# lrgA Antiholin-like protein LrgA, Staphylococcus aureus [P72358]

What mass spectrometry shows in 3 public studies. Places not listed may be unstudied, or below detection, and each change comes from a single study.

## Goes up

- 6 h vs 3 h of growth, in cells of Staphylococcus aureus USA300 LAC grown in TSB: 1.8x (n=4)
- TiO2 nanotube surface vs plain 3D-printed titanium surface, in Staphylococcus aureus NCTC 8325 bacteria adhered to 3D-printed Ti-6Al-4V ELI surfaces for 8 h: 1.5x (n=3)

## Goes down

- 3.13 µM I16 vs DMSO, exponential phase, in Staphylococcus aureus NCTC 8325 cultures in exponential growth phase: 2.1x (n=3)